== AIM20 Altered inheritance of mitochondria protein 20, Saccharomyces cerevisiae ==

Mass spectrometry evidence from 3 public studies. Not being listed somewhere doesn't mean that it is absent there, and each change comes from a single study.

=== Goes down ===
* Saccharomyces cerevisiae BY4741 cells; 2 h glycerol at 37°C vs glucose, wild type: 1.6x (n=4)

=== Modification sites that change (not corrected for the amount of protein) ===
* S105 phosphorylation (P40451): Saccharomyces cerevisiae wild-type cells grown in synthetic dextrose complete medium; nitrogen starvation vs exponential growth, wild type: 3x lower (n=6)
* S139 phosphorylation (P40451): Saccharomyces cerevisiae wild-type cells grown in synthetic dextrose complete medium; nitrogen starvation vs exponential growth, wild type: 3.3x lower (n=6)
* T72 phosphorylation (P40451): Saccharomyces cerevisiae cells grown in synthetic dextrose complete medium; rapamycin for 1 h vs untreated, in npr1 deletion cells: 2.9x lower (n=3)
* T72 phosphorylation (P40451): Saccharomyces cerevisiae wild-type cells grown in synthetic dextrose complete medium; nitrogen starvation vs exponential growth, wild type: 3.9x lower (n=6)